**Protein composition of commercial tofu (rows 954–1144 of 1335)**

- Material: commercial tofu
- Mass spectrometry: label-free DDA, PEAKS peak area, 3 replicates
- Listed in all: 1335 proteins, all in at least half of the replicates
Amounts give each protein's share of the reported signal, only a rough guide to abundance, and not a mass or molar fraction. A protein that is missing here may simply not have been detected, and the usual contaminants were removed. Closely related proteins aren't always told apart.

gene name,accession,description,share (ppm),found in
LOC100792812,I1JFS9,Tryptophan synthase,2,3/3
LOC100796862,I1JDU7,Uncharacterized protein,2,3/3
LOC100811385,I1MXM6,Polyadenylate-binding protein,2,3/3
GLYMA_18G091500,A0A0R0EY92,NAD-dependent epimerase/dehydratase domain-containing protein,2,3/3
LOC100818031,I1N5P1,UspA domain-containing protein,2,3/3
KTI-3,B1ACD3,Putative Kunitz trypsin protease inhibitor,2,3/3
LOC100800572,I1JC42,Signal recognition particle receptor subunit beta,2,3/3
LOC100798465,I1JD99,Co-chaperone protein p23,2,3/3
LOC100814740,I1KJ35,Beta-glucosidase,1.9,3/3
LOC100784701,I1LCN7,Coatomer subunit alpha,1.9,3/3
GLYMA_19G197500,I1NAS2,UBC core domain-containing protein,1.9,3/3
P17817,P17817,Pyrroline-5-carboxylate reductase,1.9,3/3
GLYMA_20G249300,I1NJE8,Peptidyl-prolyl cis-trans isomerase,1.9,3/3
LOC100775828,K7KHU1,ornithine carbamoyltransferase,1.9,2/3
LOC100799386,Q00M91,Polyadenylate-binding protein,1.9,2/3
GLYMA_16G174200,A0A0R0G1R8,AAA+ ATPase domain-containing protein,1.9,2/3
LOC100777306,I1M6N5,Pyruvate dehydrogenase E1 component subunit beta,1.9,3/3
LOC100813817,I1K1B0,Uncharacterized protein,1.9,3/3
LOC100809292,I1LIK8,isoleucine--tRNA ligase,1.9,3/3
LOC100810005,I1L899,Glutathione reductase,1.9,2/3
LOC100809706,A0A0R0ENW6,Peptidase A1 domain-containing protein,1.9,2/3
LOC100790187,I1JJP2,Glucose-1-phosphate adenylyltransferase,1.9,3/3
WBb225L1.8,I1LPZ3,V-type proton ATPase subunit a,1.9,3/3
GLYMA_14G101800,I1M987,Phytocyanin domain-containing protein,1.9,3/3
LOC100798677,I1JSJ3,Fructose-bisphosphate aldolase,1.9,3/3
GLYMA_17G242300,K7MNQ0,SCP2 domain-containing protein,1.9,3/3
LOC100805110,I1KJK0,Hyaluronan/mRNA-binding protein domain-containing protein,1.9,3/3
LOC100784059,I1K0C8,UBX domain-containing protein,1.8,3/3
GLYMA_09G004700,K7LB48,Aminomethyltransferase,1.8,2/3
LOC100798621,I1JBF6,ATP-dependent Clp protease proteolytic subunit,1.8,3/3
GLYMA_03G229000,I1JR26,Protein transport protein Sec24-like,1.8,3/3
LOC100776544,I1JSY1,Prolyl endopeptidase,1.8,3/3
LOC100818678,I1KP69,Uncharacterized protein,1.8,3/3
LOC100792883,K7LSM2,BZIP domain-containing protein,1.8,3/3
LOC100802385,I1LJ15,Senescence domain-containing protein,1.8,3/3
GLYMA_18G038600,A0A0R0F695,pyridoxal kinase,1.8,3/3
LOC100818359,I1LEI8,S-methyl-5-thioribose kinase,1.8,2/3
GLYMA_17G012700,I1MR50,Orotidine 5'-phosphate decarboxylase,1.8,3/3
LOC100500596,I1KNL7,Acetyl-CoA C-acetyltransferase,1.8,3/3
GLYMA_04G020300,I1JSY7,Plastocyanin,1.8,3/3
GLYMA_15G022700,I1MCX7,Large ribosomal subunit protein eL28,1.8,3/3
SAC1,P02581,Actin-1,1.8,2/3
GLYMA_18G070000,A0A0R0EX16,WHEP-TRS domain-containing protein,1.8,3/3
GLYMA_15G167400,K7MBV6,Ribosomal protein L30 ferredoxin-like fold domain-containing protein,1.7,3/3
LOC100499901,C6SXY5,Ubiquitin-fold modifier-conjugating enzyme 1,1.7,3/3
LOC100801527,I1ND31,Semialdehyde dehydrogenase NAD-binding domain-containing protein,1.7,3/3
GLYMA_20G152100,I1NGL9,Embryo-specific protein ATS3B,1.7,3/3
LOC100808144,I1KMS6,Uncharacterized protein,1.7,3/3
GLYMA_20G143400,A0A0R0EB56,Alpha/beta hydrolase fold-3 domain-containing protein,1.7,2/3
LOC100799440,I1KIV5,Protein phosphatase 2A structural subunit,1.7,2/3
LOC100778071,I1JD96,Gfo/Idh/MocA-like oxidoreductase N-terminal domain-containing protein,1.7,2/3
LOC100789208,I1LZI9,Uncharacterized protein,1.7,2/3
GLYMA_20G015500,K7N0R4,orotidine-5'-phosphate decarboxylase,1.7,3/3
DHPS1,Q42800,"4-hydroxy-tetrahydrodipicolinate synthase, chloroplastic",1.7,2/3
LOC100806498,I1NIP8,NAD-dependent epimerase/dehydratase domain-containing protein,1.7,2/3
GLYMA_17G125700,C6F119,Chloroplast RNA binding protein,1.6,3/3
LOC100782678,I1KPW7,3-hydroxyisobutyrate dehydrogenase-like 1 mitochondrial,1.6,3/3
LOC100799034,A0A0R0EHR6,6-phosphogluconate dehydrogenase decarboxylating,1.6,2/3
LOC100797423,I1LIG5,ABC transporter E family member 2,1.6,2/3
LOC100794849,I1KH24,Phospholipase D,1.6,3/3
LOC100306344,C6SZ03,Uncharacterized protein,1.6,3/3
LOC100819858,C6TMM7,Mitochondrial import receptor subunit TOM20,1.6,3/3
LOC100790090,A0A0R4J3G4,RNA helicase,1.6,3/3
LOC100792804,I1MRN6,Importin subunit alpha,1.6,3/3
LOC100786356,I1K301,Uncharacterized protein,1.6,3/3
LOC100816486,I1K6T4,Signal recognition particle subunit SRP68,1.6,3/3
LOC100792137,I1LG74,UDP-glucose 4-epimerase,1.6,2/3
PM28,Q9XES8,Seed maturation protein PM28,1.6,2/3
LOC100499900,C6SXY4,UBC core domain-containing protein,1.6,2/3
LOC100780481,K7M0S3,Uridine 5'-monophosphate synthase,1.6,3/3
LOC100809224,I1KXE7,protein-disulfide reductase,1.6,3/3
LOC100804938,I1KH71,Acetyltransferase component of pyruvate dehydrogenase complex,1.6,3/3
GLYMA_04G107900,I1JLY5,UspA domain-containing protein,1.5,2/3
LOC100808731,A0A0R4J2M8,Proteasome subunit alpha type,1.5,3/3
GLYMA_13G371400,I1M5Z9,Ent-kaurene oxidase,1.5,3/3
LOC100499810,C6SWX1,40S ribosomal protein S25,1.5,2/3
LOC100500257,I1MVB9,Uncharacterized protein,1.5,3/3
LOC100782933,I1N4C1,Uncharacterized protein,1.5,3/3
LOC100813263,I1NFB2,Uncharacterized protein,1.5,2/3
LOC100778218,I1MJX0,Acetyltransferase component of pyruvate dehydrogenase complex,1.5,3/3
GLYMA_10G298000,A0A0R0I7Q2,CBM20 domain-containing protein,1.5,2/3
ALDH12A3,A0A0R0FAJ6,Aldehyde dehydrogenase domain-containing protein,1.5,2/3
GLYMA_08G108900,A0A0R0IUS1,Serine hydroxymethyltransferase,1.5,2/3
LOC100805249,K7KNG2,phenylalanine--tRNA ligase,1.5,3/3
LOC100527653,C6T502,7 8-dihydroneopterin aldolase,1.5,3/3
GLYMA_06G234200,I1KDP2,homogentisate 1 2-dioxygenase,1.5,3/3
LOC548006,O80412,Mitochondrial phosphate transporter,1.5,3/3
LOC100777447,A0A0R0EM71,cysteine--tRNA ligase,1.5,3/3
LOC100306026,C6SXN0,Uncharacterized protein,1.5,3/3
HIR4,C6TN05,Hypersensitive induced reaction protein 4,1.5,2/3
LOC100779500,A0A0R0KYI2,CBS domain-containing protein,1.5,2/3
LOC100817203,I1K7A1,Dolichyl-diphosphooligosaccharide--protein glycosyltransferase subunit 1,1.5,3/3
GLYMA_18G242300,I1N3Z3,isopentenyl-diphosphate Delta-isomerase,1.5,3/3
LOC100779302,I1L1H2,Histone-binding protein RBBP4 N-terminal domain-containing protein,1.4,2/3
LOC100797258,C6TJF9,Ras-related protein RABA2a,1.4,3/3
GLYMA_05G109400,A0A0R0JTP4,Lysosomal Pro-X carboxypeptidase,1.4,3/3
GLYMA_14G124500,K7M7A6,Ribosomal protein eL8/eL30/eS12/Gadd45 domain-containing protein,1.4,3/3
LOC100804035,I1KBY3,Clp R domain-containing protein,1.4,3/3
LOC100809416,A0A0R4J5C5,NADPH-dependent aldehyde reductase-like protein chloroplastic,1.4,3/3
LOC100797337,I1KSA3,DUF538 domain-containing protein,1.4,2/3
LOC100780285,I1K3V0,DUF538 domain-containing protein,1.4,2/3
GLXI,Q9ZS21,Lactoylglutathione lyase,1.4,3/3
GLYMA_19G237700,I1NC18,Glutathione synthetase,1.4,3/3
LOC100786385,I1KJB0,Phosphotransferase,1.4,3/3
LOC100817383,I1LW56,N-acyl-aliphatic-L-amino acid amidohydrolase,1.4,3/3
LOX1.2,P09439,Seed linoleate 9S-lipoxygenase-2,1.4,2/3
LOC100306228,I1K554,Knottin scorpion toxin-like domain-containing protein,1.4,3/3
LOC100798205,K7M4A7,Uridine kinase,1.4,3/3
LOC100811845,I1M393,Thioredoxin domain-containing protein,1.4,3/3
RAB2,I1L068,Guanine nucleotide regulatory protein,1.4,2/3
LOC100802280,I1LWR5,UDP-glucose 6-dehydrogenase,1.4,3/3
LOC100783725,I1K9S1,Uncharacterized protein,1.4,3/3
LOC100814084,I1L564,ATP-dependent Clp protease proteolytic subunit,1.4,3/3
GLYMA_08G115800,A0A0R4J3S4,14-3-3 domain-containing protein,1.4,2/3
GLYMA_18G024700,K7MPH5,Multiple inositol polyphosphate phosphatase 1,1.4,3/3
LOC100813197,K7LG58,Cyclic nucleotide-binding domain-containing protein,1.3,3/3
LOC102660092,K7L505,Dehydrin,1.3,3/3
LOC100801677,K7KC62,Short-chain dehydrogenase/reductase,1.3,3/3
GLYMA_19G100000,I1N7Y6,GRAM domain-containing protein,1.3,2/3
LOC100801361,I1K4M0,Aminotransferase class I/classII domain-containing protein,1.3,3/3
LOC100790095,I1K9B8,ER membrane protein complex subunit 1,1.3,3/3
LOC100814825,I1N466,Hyaluronan/mRNA-binding protein domain-containing protein,1.3,2/3
LOC100500678,C6T2G5,Nascent polypeptide-associated complex subunit beta,1.3,2/3
LOC100814972,A0A0R0FND9,adenylate kinase,1.3,3/3
LOC100809861,K7LSH9,methionine--tRNA ligase,1.3,3/3
LOC100791259,I1JMQ3,Hyaluronan/mRNA-binding protein domain-containing protein,1.3,3/3
LOC100793462,A0A0R0FM59,Glucose-6-phosphate 1-dehydrogenase,1.3,3/3
GR,P48640,"Glutathione reductase, chloroplastic",1.3,2/3
LOC100784258,I1KAB1,L-ascorbate peroxidase,1.3,3/3
CHR6,I1JJS4,NADP-dependent oxidoreductase domain-containing protein,1.3,2/3
GLYMA_08G046600,I1KQC4,Prefoldin subunit 6,1.2,2/3
LOC100779464,K7LAF0,DNA damage-inducible protein 1,1.2,3/3
LOC100803189,I1MM91,peptidylprolyl isomerase,1.2,3/3
LOC100786575,A0A0R0IR73,Small ribosomal subunit protein uS2,1.2,2/3
GLYMA_15G121400,I1MFU1,Uncharacterized protein,1.2,2/3
LOC100804257,I1MNN5,Uncharacterized protein,1.2,3/3
LOC100816745,I1N0K1,NAD-dependent epimerase/dehydratase domain-containing protein,1.2,3/3
LOC100776469,I1MTE2,Oleosin,1.2,3/3
GLYMA_13G167800,K7M084,Ribosomal protein eL8/eL30/eS12/Gadd45 domain-containing protein,1.2,3/3
LOC100793964,I1KEH3,Electron transfer flavoprotein subunit alpha,1.2,3/3
LOC100820121,K7LC34,Calcium-transporting ATPase,1.2,2/3
LOC100783492,A0A368UHD6,UBC core domain-containing protein,1.2,2/3
LOC100500665,C6T2F1,UBC core domain-containing protein,1.2,2/3
GLYMA_20G038400,K7N197,UBC core domain-containing protein,1.2,2/3
LOC100788548,I1MML3,UBC core domain-containing protein,1.2,2/3
LOC100785630,I1LQV6,Protein disulfide-isomerase,1.2,2/3
LOC100807439,I1KSD7,Uncharacterized protein,1.2,3/3
LOC100810522,I1L7G4,NADH dehydrogenase [ubiquinone] flavoprotein 1 mitochondrial,1.1,3/3
LOC100813467,I1K843,NAD-dependent epimerase/dehydratase domain-containing protein,1.1,3/3
GLYMA_11G065500,I1LHP2,tyrosine--tRNA ligase,1.1,2/3
LOC100806939,I1J8W9,tyrosine--tRNA ligase,1.1,2/3
LOC100780375,A0A0R0I9G1,Uncharacterized protein,1.1,3/3
CG-1,P11827,Beta-conglycinin alpha' subunit,1.1,2/3
LOC100781250,I1KXM1,Pyruvate dehydrogenase E1 component subunit alpha,1.1,2/3
GLYMA_19G247500,A0A0R0F101,Caleosin,1.1,3/3
LOC100781066,I1KQB3,Uncharacterized protein,1.1,2/3
LOC100816213,A0A0R4J2Q8,Serine hydroxymethyltransferase,1.1,3/3
atpB,Q2PMV0,"ATP synthase subunit beta, chloroplastic",1.1,3/3
LOC100787440,A0A0R0GKM0,Xyloglucan endotransglucosylase/hydrolase,1.1,3/3
LOC100810742,I1LME6,Inositol-1 3 4-trisphosphate 5/6-kinase,1.1,3/3
GLYMA_12G006600,K7LSA3,Prefoldin subunit 6,1.1,2/3
GLYMA_11G149900,I1LL87,Ataxin-2 C-terminal domain-containing protein,1.1,3/3
LOC100805602,I1LSZ2,Ubiquitin carboxyl-terminal hydrolase,1.1,3/3
GLYMA_09G280100,I1L759,GDP-L-fucose synthase,1.1,2/3
LOC100805113,C6TD38,NAD(P)H dehydrogenase (quinone),1.1,2/3
LOC100803221,A0A0R4J5G6,Dienelactone hydrolase domain-containing protein,1.1,2/3
LOC100789811,K7MJN5,Lysine--tRNA ligase,1.1,2/3
LOC100794772,A0A0R0KV37,NAD-dependent epimerase/dehydratase domain-containing protein,1.1,2/3
LOC100797487,I1KEY3,J domain-containing protein,1.1,3/3
LOC100794455,K7LSM6,EF-hand domain-containing protein,1.1,2/3
LOC100814490,I1N727,RRM domain-containing protein,1.1,3/3
LOC100800193,K7LG20,Large ribosomal subunit protein uL5c,1,2/3
LOC100802730,I1LDX0,phosphoglucomutase (alpha-D-glucose-1 6-bisphosphate-dependent),1,3/3
GLYMA_04G226400,I1JYF7,Band 7 domain-containing protein,1,2/3
Q39839,Q39839,Nucleoside diphosphate kinase 1,1,2/3
GLYMA_06G056000,I1K8G3,Uncharacterized protein,1,3/3
GLYMA_14G043600,A0A0R0GKX8,Glycosyltransferase,1,3/3
LOC100801962,I1KYX9,2Fe-2S ferredoxin-type domain-containing protein,1,3/3
LOC100790275,I1M0D1,AB hydrolase-1 domain-containing protein,1,3/3
GLYMA_13G207900,I1M137,dihydroxy-acid dehydratase,1,3/3
GLYMA_01G057100,I1J5Y9,UDP-glucose 6-dehydrogenase,1,2/3
GLYMA_09G038200,I1L0T1,GTP-binding protein SAR1A,1,3/3
LOC100801376,I1LY75,Ubiquinone biosynthesis protein,1,3/3
LOC100800706,C6TAG0,Metal-dependent protein hydrolase,1,3/3
LOC100805809,I1M423,Peroxisome biogenesis protein 22,1,3/3
COX2,Q02226,"Cytochrome c oxidase subunit 2, mitochondrial",1,3/3
GLYMA_04G215400,I1JY44,TLDc domain-containing protein,1,3/3
GLYMA_17G214000,A0A0R0FQY0,Phosphoribulokinase/uridine kinase domain-containing protein,1,3/3
LOC100798965,I1MQS2,Uncharacterized protein,0.99,3/3
GLYMA_09G175800,A0A0R0IGR1,Nop domain-containing protein,0.99,2/3
LOC100816387,I1L1D9,Fiber protein Fb15,0.98,2/3